# BT_4262 (Peptidyl-dipeptidase), Bacteroides thetaiotaomicron

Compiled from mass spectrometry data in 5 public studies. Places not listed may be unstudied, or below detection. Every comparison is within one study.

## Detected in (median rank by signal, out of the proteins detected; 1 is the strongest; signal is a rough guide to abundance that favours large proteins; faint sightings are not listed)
• cultured cells (Bacteroides thetaiotaomicron with Agathobacter rectalis): rank 830 of 2000 (1 study)
• cultured cells: rank 840 of 1900 (4 studies, 220 to 990)

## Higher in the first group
• bamH deletion vs wild type, in total membrane fraction of Bacteroides thetaiotaomicron VPI-5482 cultured anaerobically in rich medium: 1.7-fold (n=3)